Putative actin-5 (ACT5), Arabidopsis thaliana

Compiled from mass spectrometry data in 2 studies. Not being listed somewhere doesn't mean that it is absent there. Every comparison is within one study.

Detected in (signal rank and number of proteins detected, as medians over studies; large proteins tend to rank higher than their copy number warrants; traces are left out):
- seedling (Arabidopsis thaliana with Actinacidiphila cocklensis) | no. 580 of 2400 (1 study)
- seedling (Arabidopsis thaliana with Actinacidiphila bryophytorum) | no. 640 of 2400 (1 study)

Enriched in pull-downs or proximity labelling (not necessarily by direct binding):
- YFP-RH3 pull-down vs untransformed control, Pst DC3000 hrcC- inoculated — anti-GFP pull-downs from leaves of adult Arabidopsis thaliana plants inoculated with Pseudomonas syringae pv. tomato DC3000 hrcC- — 8× (n=3)